**Rhox6 Homeobox protein PSX, Mus musculus**

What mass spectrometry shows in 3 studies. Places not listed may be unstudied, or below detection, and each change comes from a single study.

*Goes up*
* FOXO inhibitor vs none, both under mTOR inhibitor for 5 days — single pre-implantation mouse embryos — 3.5x (n=4)

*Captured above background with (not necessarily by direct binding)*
* EED pull-down from wild-type vs Eed knockout cells — anti-EED pull-downs from mouse trophoblast stem cells — 4.5x (n=3)

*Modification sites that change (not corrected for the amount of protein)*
* S226 phosphorylation (O70238): 72 h of epiblast-like cell induction vs untreated — mouse embryonic stem cells (E14TG2a) differentiated towards epiblast-like cells — 6.6x lower (n=4)